# PE 14:1_16:0

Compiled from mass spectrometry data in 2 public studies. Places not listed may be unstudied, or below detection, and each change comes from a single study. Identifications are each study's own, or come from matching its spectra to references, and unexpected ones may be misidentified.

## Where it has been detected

  MCF-7 cells (Homo sapiens) | 1 study
  T-47D cells (Homo sapiens) | 1 study
  A549 cells (Homo sapiens) | 1 study

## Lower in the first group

  full-length NRF2 vs luciferase construct, both with doxycycline, in human A549 lung cancer cells with doxycycline-inducible NRF2 shRNA and rescue construct: 1.5× (n=4)
  giredestrant (1 nM, 7 days) vs DMSO, in human MCF-7 breast cancer cells: 1.6× (n=4)
  giredestrant plus palbociclib (7 days) vs DMSO, in human MCF-7 breast cancer cells: 2.5× (n=4)